COPZ1 (Coatomer subunit zeta-1) in Homo sapiens (entries 1 to 294 of 884)

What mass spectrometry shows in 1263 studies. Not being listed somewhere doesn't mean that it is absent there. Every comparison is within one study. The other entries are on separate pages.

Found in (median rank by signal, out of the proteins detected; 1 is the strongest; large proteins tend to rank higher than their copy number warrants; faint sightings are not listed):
* hepatic progenitor cells	rank 82 of 3400 (1 study)
* IMR-90 cells	rank 120 of 7500 (1 study)
* hepatocyte-like cells	rank 180 of 3300 (1 study)
* MFM223 and MDA-MB-231 cells	rank 290 of 6900 (1 study)
* Huh-7 Lunet cells	rank 180 of 2700 (1 study)
* lymphoma cell lines	rank 360 of 9100 (1 study)
* mature monocyte-derived dendritic cells (Homo sapiens with human herpesvirus 2)	rank 230 of 3800 (1 study)
* NCI-H929 cells	rank 380 of 8500 (1 study)
* Flp-In 293 cells	rank 370 of 7700 (1 study)
* HEK293 Flp-In cells	rank 410 of 8400 (1 study)
* jejunal enterocytes	rank 360 of 6200 (1 study)
* jejunal enteroids	rank 390 of 6700 (1 study)
* HMEC-1 cells	rank 290 of 3300 (1 study)
* 2-cell embryo	rank 410 of 6100 (1 study)
* germinal vesicle oocytes	rank 410 of 6000 (1 study)
* jejunal mucosa	rank 440 of 6400 (1 study)
* monocyte-derived mature dendritic cells (Homo sapiens with Human alphaherpesvirus 2)	rank 350 of 3900 (1 study)
* prostate cancer organoids	rank 490 of 7100 (1 study)
* low-grade serous ovarian cancer cells	rank 340 of 3400 (1 study)
* ChiPS4 cells	rank 370 of 3900 (1 study)
* MDA-MB-415 cells	rank 380 of 4000 (1 study)
* KM12C cells	rank 530 of 6800 (1 study)
* tonsil	rank 470 of 5000 (1 study)
* HCC1937 cells	rank 420 of 4100 (1 study)
* LX-2 cells	rank 570 of 7300 (2 studies, 550 to 590)
* BEAS-2B cells	rank 520 of 5100 (2 studies, 400 to 630)
* KM12SM cells	rank 600 of 6700 (1 study)
* SU-DIPGXIII cells	rank 380 of 2600 (1 study)
* endothelial colony forming cells	rank 670 of 8300 (1 study)
* OPM-2 cells	rank 670 of 8100 (1 study)
* H4 cells	rank 540 of 5100 (1 study)
* Huh7 xenograft tumor (Homo sapiens with Mus musculus)	rank 500 of 4400 (1 study)
* cardiac endothelial cells	rank 700 of 8400 (1 study)
* bone marrow mesenchymal progenitor cells	rank 450 of 3500 (1 study)
* SW1463 cells	rank 710 of 8600 (1 study)
* monocyte-derived mature dendritic cells	rank 490 of 3900 (1 study)
* hTERT RPE-1 cells	rank 660 of 7100 (3 studies, 540 to 2600)
* mature monocyte-derived dendritic cells (Homo sapiens with human herpesvirus 1)	rank 480 of 3800 (1 study)
* SK-N-BE(2)-C cells	rank 540 of 4700 (1 study)
* brain endothelial cells	rank 730 of 8500 (1 study)
* adipose-derived stem cells	rank 440 of 3100 (1 study)
* AC16 cells	rank 650 of 6500 (2 studies, 560 to 740)
* CD4+ CAR-T cells	rank 580 of 5100 (1 study)
* lentoid bodies	rank 760 of 8700 (1 study)
* H1299 cells	rank 700 of 7300 (3 studies, 420 to 2500)
* HMC3 cells	rank 740 of 8100 (2 studies, 290 to 1200)
* cholangiocytes	rank 730 of 7500 (1 study)
* kidney endothelial cells	rank 780 of 8500 (1 study)
* skin organoid epidermis	rank 710 of 7100 (1 study)
* Merkel cell carcinoma xenograft tumor (Homo sapiens with Mus musculus)	rank 880 of 11000 (1 study)
* monocyte-derived mature dendritic cells (Homo sapiens with Human alphaherpesvirus 1)	rank 530 of 3900 (1 study)
* teratoma	rank 500 of 3400 (1 study)
* BT-474 cells	rank 680 of 6100 (3 studies, 680 to 1000)
* EA.hy926 cells	rank 780 of 7900 (2 studies, 500 to 1100)
* iPSC-derived midbrain dopaminergic neurons	rank 730 of 6800 (2 studies, 500 to 950)
* blood outgrowth endothelial cells	rank 810 of 8300 (1 study)
* Panc-1 cells	rank 670 of 5600 (8 studies, middle half 610 to 790)
* lung endothelial cells	rank 820 of 8500 (1 study)
* OE19 cells	rank 520 of 3200 (1 study)
* LPS141 cells	rank 740 of 6600 (1 study)
* JJN-3 cells	rank 840 of 8400 (1 study)
* LP-1 cells	rank 840 of 8100 (1 study)
* TT cells	rank 840 of 8100 (1 study)
* liver endothelial cells	rank 860 of 8400 (1 study)
* SK-MEL-2 cells	rank 770 of 6600 (1 study)
* HUVEC-CS cells	rank 730 of 5900 (1 study)
* induced hepatocytes	rank 730 of 5900 (1 study)
* HFF-1 cells	rank 660 of 4700 (4 studies, 510 to 1200)
* microglia	rank 840 of 7200 (1 study)
* circulating osteoprogenitor cells	rank 530 of 2900 (1 study)
* PSN1 cells	rank 930 of 8900 (1 study)
* NCI-H2030 cells	rank 740 of 5600 (2 studies, 510 to 980)
* bile duct	rank 690 of 4600 (1 study)
* umbilical vein endothelial cells	rank 740 of 5400 (5 studies, 370 to 930)
* mature monocyte-derived dendritic cells	rank 630 of 3800 (1 study)
* intrahepatic cholangiocarcinoma cell lines	rank 530 of 2700 (1 study)
* olfactory neuroepithelial cells	rank 550 of 2900 (1 study)
* RCC4 cells	rank 820 of 6300 (1 study)
* lung adenocarcinoma	rank 710 of 4800 (2 studies, 660 to 770)
* RC-K8 cells	rank 910 of 7800 (1 study)
* DU145 cells	rank 820 of 6200 (2 studies, 790 to 850)
* blastocyst	rank 790 of 5800 (1 study)
* HepAD38 cells	rank 690 of 4400 (1 study)
* neural stem cells	rank 960 of 8400 (2 studies, 580 to 1300)
* T47D cells	rank 650 of 3800 (7 studies, 290 to 4400)
* intestinal organoid monolayers (Homo sapiens with microbial community)	rank 840 of 6300 (1 study)
* COR-L24 cells	rank 980 of 8500 (1 study)
* aortic endothelial cells	rank 840 of 6100 (2 studies, 680 to 990)
* Huh7 cells	rank 870 of 6500 (14 studies, middle half 570 to 1400)
* coronary artery endothelial cells	rank 670 of 3900 (4 studies, 240 to 1000)
* JHOC-5 cells	rank 900 of 6900 (2 studies, 780 to 1000)
* colorectal tumor	rank 780 of 5100 (4 studies, 760 to 1400)
* exocrine pancreas	rank 840 of 5800 (2 studies, 400 to 1300)
* RERF-LC-KJ cells	rank 630 of 3300 (1 study)
* KM12 cells	rank 910 of 6700 (1 study)
* articular chondrocytes	rank 950 of 7200 (1 study)
* SW620 cells	rank 800 of 5000 (6 studies, 450 to 1300)
* intestinal epithelial cell monolayers	rank 830 of 5500 (1 study)
* memory T cells	rank 840 of 5500 (1 study)
* placenta barrier model	rank 950 of 7000 (1 study)
* alveolar type 2 epithelial cells	rank 580 of 2600 (1 study)
* WPMY-1 cells	rank 630 of 3100 (1 study)
* Flp-In T-REx 293 cells	rank 1000 of 8300 (1 study)
* QBI-293 cells	rank 970 of 7000 (1 study)
* LN-18 cells	rank 550 of 2300 (1 study)
* duodenum	rank 430 of 1300 (2 studies, 310 to 540)
* sputum	rank 560 of 2200 (2 studies, 460 to 660)
* SNU-475 cells	rank 380 of 1000 (1 study)
* 1321N1 cells	rank 1200 of 11000 (1 study)
* H441 cells	rank 1000 of 7600 (3 studies, 860 to 1900)
* MOLM-13 cells	rank 920 of 5800 (3 studies, 500 to 2300)
* HAP1 cells	rank 1000 of 7100 (11 studies, middle half 860 to 2100)
* skeletal muscle myotubes	rank 710 of 3400 (2 studies, 690 to 730)
* SK-HEP-1 cells	rank 730 of 3600 (1 study)
* CD8+ CAR-T cells	rank 970 of 6400 (1 study)
* A1847 cells	rank 810 of 4400 (1 study)
* endometrium	rank 770 of 4000 (1 study)
* Huh7 cells (Homo sapiens with Zika virus)	rank 520 of 1800 (1 study)
* bone marrow mesenchymal stem cells	rank 660 of 2900 (2 studies, 300 to 1000)
* endometrial stromal cells	rank 440 of 1300 (1 study)
* colon goblet cells	rank 1000 of 6800 (1 study)
* OVSAHO cells	rank 880 of 5000 (1 study)
* dental pulp stem cells	rank 830 of 4400 (1 study)
* HMy2.C1R cells	rank 1100 of 7700 (1 study)
* OCI-AML3 cells	rank 840 of 4300 (3 studies, 650 to 2400)
* leukemic stem/progenitor cells	rank 1100 of 7800 (1 study)
* LUHMES cells	rank 880 of 4700 (2 studies, 860 to 890)
* A375R cells	rank 960 of 5600 (1 study)
* KURAMOCHI cells	rank 910 of 5100 (1 study)
* RPMI-8226 cells	rank 890 of 4900 (3 studies, 550 to 990)
* SW1990 cells	rank 1100 of 7000 (1 study)
* MV4-11 cells	rank 1000 of 6300 (6 studies, 700 to 2000)
* GAMG cells	rank 1100 of 7000 (2 studies, 680 to 1500)
* Huh7 cells (Homo sapiens with Poliovirus)	rank 550 of 1800 (1 study)
* breast cell lines	rank 630 of 2300 (1 study)
* Panc 10.05 cells	rank 960 of 5500 (1 study)
* stratum corneum	rank 770 of 3500 (1 study)
* T24 cells	rank 860 of 4400 (4 studies, 720 to 1900)
* neural progenitor cells	rank 900 of 4700 (4 studies, 800 to 1100)
* HUVEC	rank 1000 of 6300 (6 studies, 660 to 1600)
* pancreatic tumor epithelium	rank 740 of 3200 (1 study)
* BJ-5ta cells	rank 1100 of 6400 (1 study)
* LNCaP cells	rank 930 of 5000 (8 studies, middle half 820 to 1300)
* Huh1 cells	rank 1000 of 5900 (2 studies, 500 to 1500)
* peripheral blood AML blasts	rank 990 of 5500 (1 study)
* CD4+ T cells	rank 1200 of 7700 (3 studies, 520 to 1800)
* brain microvascular endothelial cells	rank 930 of 4900 (5 studies, 460 to 1100)
* myoblasts (Homo sapiens with Zika virus)	rank 760 of 3300 (1 study)
* HT-29 cells	rank 1100 of 7100 (6 studies, 630 to 2300)
* lung microvascular endothelial cells	rank 910 of 4600 (1 study)
* enteroids	rank 1100 of 6300 (1 study)
* stem cell-derived cerebral organoids	rank 1000 of 5600 (1 study)
* patient-derived glioblastoma cells	rank 860 of 4100 (1 study)
* macrophages	rank 810 of 3600 (2 studies, 630 to 1000)
* Huh7 cells (Homo sapiens with Dengue virus)	rank 580 of 1800 (1 study)
* HepG2 cells	rank 1100 of 6000 (20 studies, middle half 760 to 1400)
* gingival fibroblasts (Homo sapiens with Human alphaherpesvirus 1)	rank 980 of 5200 (1 study)
* MKN cells	rank 640 of 2200 (1 study)
* TIG-3 cells	rank 1100 of 6700 (1 study)
* A2780 cells	rank 1100 of 6100 (4 studies, 860 to 1200)
* H4 neuroglioma cells	rank 810 of 3500 (1 study)
* mammary epithelial and breast cancer cell lines	rank 900 of 4300 (1 study)
* MAST109 cells	rank 1300 of 8700 (1 study)
* iPSC-derived cardiomyocytes	rank 1100 of 6000 (7 studies, 700 to 2000)
* H9 embryonic stem cells	rank 930 of 4600 (1 study)
* Mast97 cells	rank 1300 of 8700 (1 study)
* iPSC-derived cardiomyocyte differentiation culture	rank 910 of 4400 (1 study)
* NCI-H1650 cells	rank 810 of 3300 (1 study)
* pancreatic ductal adenocarcinoma cells	rank 530 of 1400 (1 study)
* C3A cells	rank 820 of 3400 (1 study)
* primary hepatocytes	rank 980 of 4900 (3 studies, 610 to 1000)
* U251 cells	rank 1000 of 5400 (3 studies, 510 to 1600)
* monocyte-derived macrophages	rank 920 of 4300 (9 studies, middle half 690 to 970)
* A431 cells	rank 1100 of 6200 (4 studies, 510 to 1600)
* liver metastasis	rank 1200 of 7000 (1 study)
* K562 cells	rank 1100 of 5900 (22 studies, middle half 780 to 1400)
* HFF-1 cells (Homo sapiens with Human betaherpesvirus 5)	rank 1000 of 5100 (1 study)
* SiHa cells (Homo sapiens with Human papillomavirus type 16)	rank 900 of 3900 (1 study)
* ES-2 cells	rank 1000 of 4800 (1 study)
* NUGC cells	rank 680 of 2200 (1 study)
* mobilized peripheral blood CD34+ cells	rank 1300 of 8300 (1 study)
* induced pluripotent stem cells	rank 1200 of 7000 (20 studies, middle half 1000 to 1600)
* pluripotent stem cells	rank 1100 of 5600 (1 study)
* H1944 cells	rank 750 of 2700 (1 study)
* SUM159PT cells	rank 1100 of 6000 (4 studies, 720 to 3500)
* AGS cells	rank 1100 of 5300 (3 studies, 1000 to 1200)
* WM239A cells	rank 1200 of 7200 (1 study)
* chronic lymphocytic leukemia cells	rank 910 of 3800 (3 studies, 730 to 1400)
* transplanted colon organoids	rank 1000 of 4700 (1 study)
* SK-OV-3 cells	rank 920 of 3900 (4 studies, 900 to 1000)
* MCF7 cells	rank 1000 of 4600 (33 studies, middle half 620 to 1500)
* OVCAR-3 cells	rank 1300 of 7300 (3 studies, 810 to 1400)
* PC-3 and PC-3M cells	rank 770 of 2600 (1 study)
* placenta	rank 670 of 2000 (2 studies, 590 to 750)
* OV81.2 cells	rank 1300 of 7200 (1 study)
* H1975 cells	rank 830 of 3000 (1 study)
* SU.86.86 cells	rank 1300 of 7900 (1 study)
* myoblasts	rank 780 of 2700 (2 studies, 750 to 810)
* A549 cells	rank 1200 of 6200 (29 studies, middle half 760 to 2000)
* DAOY cells	rank 1200 of 5900 (2 studies, 480 to 1800)
* pancreatic cancer cells	rank 1200 of 6300 (3 studies, 880 to 2700)
* SW480 cells	rank 1200 of 6500 (9 studies, middle half 850 to 1500)
* HT-1080 cells	rank 1000 of 4600 (4 studies, 450 to 1400)
* keratinocytes	rank 970 of 4100 (6 studies, 420 to 2400)
* Jurkat cells	rank 1200 of 5900 (18 studies, middle half 980 to 1700)
* trophectoderm stem cells	rank 840 of 3000 (1 study)
* H226 cells	rank 860 of 3100 (1 study)
* HK-2 cells	rank 1000 of 4600 (2 studies, 580 to 1500)
* testicular peritubular cells	rank 780 of 2600 (2 studies, 780 to 790)
* Hs 578T cells	rank 1200 of 5600 (2 studies, 910 to 1400)
* fibroblasts	rank 1200 of 5700 (6 studies, 640 to 3100)
* IGROV1 cells	rank 1100 of 5200 (1 study)
* RT-112 cells	rank 790 of 2600 (2 studies, 350 to 1200)
* B-ALL cells	rank 660 of 1800 (1 study)
* A375 cells	rank 1200 of 5800 (15 studies, middle half 880 to 1700)
* trophoblast stem cells	rank 1100 of 5200 (2 studies, 650 to 1600)
* menstrual blood-derived mesenchymal stem cells	rank 560 of 1300 (1 study)
* MM.1S cells	rank 1200 of 5600 (8 studies, middle half 710 to 1500)
* NCI-H292 cells	rank 1200 of 6000 (1 study)
* N/TERT keratinocytes	rank 1100 of 4700 (1 study)
* SaOS-2 cells	rank 1300 of 7000 (1 study)
* bronchoalveolar lavage fluid	rank 890 of 3200 (2 studies, 860 to 930)
* melanoma tumor	rank 820 of 2700 (1 study)
* SK-MEL-28 cells	rank 1300 of 7000 (2 studies, 1300 to 1400)
* small intestine epithelium	rank 470 of 890 (1 study)
* glioblastoma cells	rank 1300 of 6400 (5 studies, 370 to 2000)
* SKOV3-IP1 cells	rank 1300 of 6300 (1 study)
* KGN cells	rank 1000 of 4100 (3 studies, 730 to 1400)
* embryonic stem cells	rank 1300 of 7100 (6 studies, 500 to 3900)
* NCI-H660 cells	rank 1600 of 9500 (1 study)
* NIH:OVCAR-3 cells	rank 1100 of 4900 (1 study)
* KCNR cells	rank 1500 of 8700 (1 study)
* SCC-25 cells	rank 920 of 3300 (1 study)
* T-REx-293 cells	rank 1400 of 7100 (2 studies, 1300 to 1400)
* cultured cancer cells	rank 1500 of 8300 (1 study)
* CD3+ T cells	rank 900 of 3100 (1 study)
* HEK293T cells	rank 1200 of 5300 (43 studies, middle half 860 to 1500)
* ERα-CALUX cells	rank 1100 of 4700 (1 study)
* mesenchymal stem cells	rank 1200 of 5100 (4 studies, 320 to 3300)
* iPSC-derived neurons	rank 1300 of 6800 (6 studies, 750 to 2500)
* BLM cells	rank 1400 of 7700 (1 study)
* adrenal gland	rank 1200 of 5600 (2 studies, 1000 to 1400)
* SUP-T1 cells	rank 850 of 2700 (2 studies, 440 to 1300)
* NCI-H23 cells	rank 1200 of 5400 (2 studies, 820 to 1600)
* peripheral blood leukemia cells	rank 1200 of 5600 (3 studies, 1100 to 1300)
* internal thoracic artery endothelial cells	rank 900 of 3000 (1 study)
* conventional CD4+ T cells	rank 890 of 3000 (1 study)
* peripheral blood mononuclear cells	rank 1300 of 5900 (5 studies, 1100 to 2600)
* olfactory mucosa	rank 950 of 3300 (1 study)
* SK-N-BE(2) cells	rank 1300 of 6600 (2 studies, 810 to 1900)
* THP-1 macrophages	rank 1100 of 4800 (9 studies, middle half 970 to 1300)
* HaCaT cells	rank 1000 of 3900 (7 studies, 500 to 2600)
* heart left ventricle	rank 1200 of 5500 (3 studies, 1200 to 3400)
* regulatory T cells	rank 920 of 3100 (1 study)
* MCF7 and T47D cells	rank 1400 of 7400 (1 study)
* 22Rv1 cells	rank 1200 of 5100 (8 studies, middle half 830 to 1500)
* AML blasts	rank 1300 of 5800 (2 studies, 1100 to 1400)
* cancer-associated fibroblasts	rank 1400 of 6700 (2 studies, 1200 to 1500)
* A549 cells (Homo sapiens with Influenza B virus)	rank 1200 of 5300 (1 study)
* T cells	rank 970 of 3300 (6 studies, 480 to 1700)
* HL-60 cells	rank 1000 of 3800 (5 studies, 550 to 3800)
* iPS cells	rank 1000 of 3800 (4 studies, 620 to 1400)
* dermal microvascular endothelial cells	rank 1400 of 6700 (2 studies, 1300 to 1400)
* dentate gyrus	rank 1200 of 4900 (1 study)
* HEK293 cells	rank 1200 of 5400 (53 studies, middle half 900 to 1700)
* dermal fibroblasts	rank 1200 of 5300 (10 studies, middle half 880 to 1700)
* HepaRG cells	rank 800 of 2200 (3 studies, 780 to 1500)
* RD cells	rank 1500 of 7700 (2 studies, 950 to 2000)
* choroid plexus organoids	rank 1400 of 6300 (1 study)
* THP-1 cells	rank 1200 of 4800 (16 studies, middle half 940 to 1500)
* MCF10A cells	rank 1200 of 4900 (8 studies, middle half 1000 to 1300)
* neuroblastoma cells	rank 890 of 2700 (2 studies, 740 to 1000)
* MelJuSo cells	rank 1200 of 5000 (2 studies, 1100 to 1300)
* 451Lu cells	rank 1100 of 4000 (1 study)
* SK-MEL-239 cells	rank 1200 of 4700 (1 study)
* tumor-associated macrophages	rank 1200 of 4700 (2 studies, 640 to 1700)
* ovarian tumor	rank 1500 of 7300 (3 studies, 1100 to 1500)
* HCT-15 cells	rank 1300 of 5900 (2 studies, 1100 to 1600)
* HEK293A cells	rank 1100 of 4400 (1 study)
* SK-BR-3 cells	rank 1300 of 5600 (3 studies, 680 to 3700)
* Caki-2 cells	rank 800 of 2100 (2 studies, 620 to 970)
* KARPAS-45 cells	rank 1000 of 3400 (1 study)
* SH-SY5Y cells	rank 1500 of 7300 (14 studies, middle half 1100 to 1900)
* EBC-1 cells	rank 1200 of 5000 (2 studies, 1200 to 1300)
* NT2-D1 cells	rank 1200 of 4800 (1 study)
* LM3 cells	rank 1300 of 5300 (1 study)
* head and neck squamous cell carcinoma tumor	rank 1700 of 9200 (1 study)
* PC-3 cells	rank 1300 of 5800 (10 studies, middle half 1100 to 1500)
* MEG-01 cells	rank 1500 of 7300 (2 studies, 860 to 2200)
* podocytes	rank 870 of 2400 (1 study)
* SK-MEL-147 cells	rank 1600 of 8000 (1 study)
* Caki-1 cells	rank 840 of 2200 (3 studies, 530 to 1000)
* DKFZ-BT40 cells	rank 1300 of 5600 (1 study)
* A549 cells (Homo sapiens with Influenza A virus)	rank 1300 of 5600 (3 studies, 800 to 1500)